# Mus musculus CUGBP Elav-like family member 2 (Celf2) (entries 1 to 160 of 321)

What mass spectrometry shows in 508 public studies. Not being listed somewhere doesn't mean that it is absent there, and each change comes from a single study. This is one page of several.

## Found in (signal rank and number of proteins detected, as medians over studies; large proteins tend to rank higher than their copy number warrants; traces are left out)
forebrain excitatory neurons; rank 140 of 4700 (1 study)
dentate gyrus granule cell layer; rank 180 of 3700 (1 study)
hippocampal CA pyramidal cell layer; rank 260 of 3800 (1 study)
marginal zone B cells; rank 410 of 4900 (1 study)
splenic marginal zone B cells; rank 410 of 4900 (1 study)
cortical neurons (Mus musculus with West Nile virus); rank 420 of 4800 (1 study)
primary neurons; rank 630 of 9200 (1 study)
Hoxb8 progenitor cells; rank 460 of 4800 (1 study)
cortical neurons; rank 490 of 4900 (9 studies, middle half 420 to 530)
embryonic cerebral cortex; rank 610 of 6200 (2 studies, 500 to 710)
hematopoietic progenitor cells; rank 630 of 6600 (1 study)
activated T cells; rank 380 of 2300 (1 study)
blood progenitor cells; rank 740 of 8300 (1 study)
B cells; rank 640 of 6000 (3 studies, 500 to 2900)
spleen B cells; rank 640 of 5900 (2 studies, 540 to 740)
bone marrow monocytes; rank 540 of 4100 (1 study)
CD4+ T cells; rank 660 of 6100 (9 studies, middle half 630 to 840)
bone marrow pro/pre-B cells; rank 550 of 4200 (1 study)
hippocampal neurons; rank 730 of 7300 (2 studies, 720 to 730)
spleen T cells; rank 490 of 3300 (1 study)
preMegE bone marrow progenitors; rank 570 of 4200 (1 study)
AML cells; rank 670 of 5600 (1 study)
microglia; rank 700 of 6100 (8 studies, middle half 580 to 850)
Hoxb8-derived neutrophils; rank 560 of 3900 (1 study)
induced regulatory T cells; rank 570 of 3800 (1 study)
γδT17 cells; rank 740 of 6100 (1 study)
IMG microglial cells; rank 840 of 7700 (2 studies, 740 to 940)
blood basophils; rank 590 of 3700 (1 study)
mast cells; rank 800 of 6600 (1 study)
activated splenocytes; rank 700 of 5000 (1 study)
neocortex; rank 710 of 5100 (1 study)
preosteoclasts; rank 750 of 5600 (1 study)
blood myeloid cells; rank 800 of 6000 (1 study)
T cells; rank 730 of 5100 (4 studies, 480 to 1100)
lung tumor; rank 730 of 5000 (2 studies, 560 to 900)
thymus; rank 920 of 7800 (3 studies, 460 to 1400)
CD8+ T cells; rank 850 of 6500 (15 studies, middle half 510 to 1200)
frontal cortex; rank 780 of 5400 (2 studies)
cortico-hippocampal neurons; rank 650 of 3800 (1 study)
MutuDC cells; rank 850 of 6400 (1 study)
leukemia stem cells; rank 840 of 6100 (2 studies, 670 to 1000)
bone marrow inflammatory monocytes; rank 890 of 6700 (1 study)
lung adenocarcinoma cells; rank 830 of 5500 (1 study)
prefrontal cortex; rank 800 of 5100 (3 studies, 630 to 1100)
peritoneal mast cells; rank 790 of 4700 (1 study)
cytotoxic T cells; rank 940 of 6600 (5 studies, 540 to 1200)
cerebral cortex; rank 800 of 4500 (15 studies, middle half 720 to 1200)
natural killer cells; rank 810 of 4600 (1 study)
primary myoblasts; rank 860 of 5000 (2 studies, 850 to 870)
Hoxb8-derived macrophages; rank 880 of 5100 (2 studies, 690 to 1100)
neural retina; rank 980 of 6200 (2 studies, 590 to 1400)
cortex; rank 720 of 3400 (4 studies, 600 to 1000)
pre-B cells; rank 680 of 3000 (2 studies, 380 to 990)
lineage-negative bone marrow cells; rank 800 of 4000 (1 study)
J774A.1 cells; rank 980 of 5900 (1 study)
RAW264.7 cells (Mus musculus with Streptococcus suis); rank 680 of 2800 (1 study)
pancreatic epithelial cells; rank 950 of 5400 (1 study)
bone marrow neutrophils; rank 820 of 4000 (3 studies, 410 to 1300)
splenic red pulp macrophages; rank 1100 of 6400 (1 study)
fetal liver HSPCs; rank 830 of 3800 (1 study)
peritoneal macrophages; rank 1100 of 6800 (1 study)
peritoneal exudate cells; rank 950 of 4700 (1 study)
synovial fluid cells; rank 780 of 3100 (1 study)
bone marrow; rank 930 of 4400 (4 studies, 560 to 3800)
mixed forebrain culture; rank 810 of 3300 (1 study)
small cell lung cancer cells; rank 1100 of 5700 (1 study)
cultured microglia; rank 1200 of 7000 (1 study)
activated B cells; rank 1300 of 7800 (2 studies, 820 to 1700)
motor cortex; rank 660 of 2100 (1 study)
T-cell blasts; rank 950 of 4100 (1 study)
olfactory bulb; rank 1000 of 4800 (2 studies, 750 to 1300)
RAW264.7 cells; rank 1100 of 5100 (4 studies, 950 to 1400)
hippocampus; rank 990 of 4100 (41 studies, middle half 790 to 1200)
Hoxb8-FL cells; rank 790 of 2600 (1 study)
spleen; rank 1300 of 6600 (11 studies, middle half 620 to 1700)
reticulocytes; rank 690 of 1900 (1 study)
LSK hematopoietic stem and progenitor cells; rank 620 of 1500 (1 study)
pelvis; rank 1200 of 6100 (1 study)
forearm bone; rank 1300 of 6400 (1 study)
cultured hippocampal neurons; rank 1100 of 4400 (1 study)
macrophages; rank 1200 of 5500 (2 studies, 1100 to 1300)
retina; rank 1100 of 4500 (12 studies, middle half 890 to 1400)
cortical projection neurons; rank 610 of 1400 (1 study)
thalamus; rank 1500 of 8800 (1 study)
striatum; rank 1200 of 4900 (10 studies, middle half 910 to 1300)
brain; rank 1200 of 5100 (43 studies, middle half 900 to 1600)
lung fibroblasts; rank 1400 of 7100 (1 study)
calvaria; rank 1200 of 4600 (1 study)
muscle satellite cells; rank 900 of 2700 (1 study)
gonadal white adipocytes; rank 1500 of 7600 (1 study)
muscle stem cells; rank 1300 of 5900 (2 studies, 630 to 2100)
cortical cultures; rank 1200 of 4200 (1 study)
corpus callosum; rank 1300 of 5100 (2 studies, 1100 to 1500)
mIMCD3 cells; rank 1300 of 5400 (1 study)
preCFU-E bone marrow progenitors; rank 1200 of 4400 (1 study)
splenic CD4+ T cells; rank 730 of 1700 (1 study)
Ba/F3 cells; rank 1300 of 4900 (3 studies, 1100 to 1400)
embryo head; rank 1600 of 7400 (1 study)
BMA3.1A7 cells; rank 1400 of 5500 (1 study)
cortical cultures (Mus musculus with Human alphaherpesvirus 1); rank 1200 of 4100 (1 study)
skin fibroblasts; rank 1400 of 5400 (1 study)
bone marrow-derived macrophages; rank 1200 of 4300 (12 studies, middle half 1100 to 1400)
naive CD8+ T cells; rank 1300 of 4700 (2 studies, 1000 to 1600)
dentate gyrus; rank 1200 of 3800 (2 studies, 530 to 1800)
activated CD4+ T cells; rank 1300 of 4600 (2 studies, 890 to 1700)
naive CD4+ T cells; rank 1100 of 3500 (4 studies, 850 to 2900)
cerebellum; rank 1400 of 5500 (9 studies, middle half 1200 to 1500)
femur; rank 1200 of 3700 (2 studies, 820 to 1500)
subcutaneous adipose tissue; rank 1500 of 6200 (2 studies, 1400 to 1700)
KP-1 cells; rank 1200 of 3600 (1 study)
thoracic aorta; rank 1800 of 7900 (1 study)
visceral adipose tissue; rank 1600 of 6300 (2 studies, 1500 to 1700)
nucleus accumbens; rank 1200 of 3600 (2 studies, 1000 to 1400)
cardiac outflow tract; rank 1600 of 6200 (1 study)
lymph node T cells; rank 1700 of 7000 (1 study)
spinal cord stem cell cultures; rank 1400 of 4900 (1 study)
lung; rank 1600 of 5800 (15 studies, middle half 1300 to 2200)
inhibitory forebrain neurons; rank 1300 of 3800 (1 study)
C2C12 cells; rank 1800 of 7200 (1 study)
C2C12 myotubes; rank 1300 of 3700 (4 studies, 1000 to 1500)
Th2 cells; rank 1800 of 7200 (2 studies, 560 to 3000)
lung neutrophils; rank 1400 of 4000 (2 studies, 1200 to 1500)
hippocampal slice culture; rank 900 of 1800 (1 study)
alveolar macrophages; rank 1400 of 4000 (1 study)
Th17 cells; rank 1500 of 4600 (2 studies, 1300 to 1600)
dorsal root ganglion macrophages; rank 940 of 1900 (1 study)
hematopoietic stem cells; rank 870 of 1500 (3 studies, 600 to 4000)
KPK cells; rank 1400 of 3700 (1 study)
immortalized bone marrow-derived macrophages; rank 1500 of 4400 (5 studies, 680 to 1800)
muscle; rank 1400 of 3500 (2 studies, 1300 to 1400)
aorta; rank 1500 of 4400 (3 studies, 1500 to 2500)
alveolar type 2 cells; rank 1500 of 3700 (1 study)
bone marrow-derived dendritic cells; rank 1300 of 2900 (2 studies, 1100 to 1500)
skeletal muscle; rank 1900 of 5600 (4 studies, 1600 to 2500)
monocytic MDSCs; rank 1100 of 1900 (1 study)
astrocytes; rank 2100 of 6800 (2 studies, 1900 to 2300)
oocytes; rank 1800 of 4800 (2 studies, 960 to 2600)
peripheral nerve; rank 1400 of 2900 (1 study)
cortical thymic epithelial cells; rank 1400 of 2900 (1 study)
left atrium; rank 1900 of 5500 (1 study)
aortic root; rank 1300 of 2400 (1 study)
dorsal root ganglion; rank 2300 of 7900 (3 studies, 2000 to 4300)
kidney abscess (Mus musculus with Staphylococcus aureus); rank 1200 of 2100 (1 study)
sciatic nerve; rank 1900 of 5500 (6 studies, 1300 to 3100)
TtT/GF cells; rank 1200 of 2000 (1 study)
pericytes; rank 1900 of 5000 (1 study)
stomach; rank 2400 of 8000 (2 studies, 2000 to 2800)
medial prefrontal cortex; rank 1300 of 2400 (1 study)
heart; rank 1800 of 4400 (19 studies, middle half 1600 to 2300)
bone marrow-derived dendritic cells (Mus musculus with Murine coronavirus); rank 1400 of 2600 (1 study)
BV-2 cells; rank 2300 of 7100 (2 studies, 1400 to 3200)
circle of Willis; rank 1700 of 4000 (1 study)
rectus femoris muscle; rank 1400 of 2700 (1 study)
immortalized macrophages; rank 1900 of 4900 (1 study)
testis; rank 2300 of 7200 (5 studies, 2000 to 3500)
right ventricle; rank 2000 of 5000 (2 studies, 1700 to 2200)
B16-F10 cells; rank 2400 of 7400 (1 study)
liver-recruited macrophages; rank 1900 of 4600 (1 study)
neural stem cells; rank 1800 of 4000 (3 studies, 990 to 2100)
B16 cells; rank 2200 of 5600 (1 study)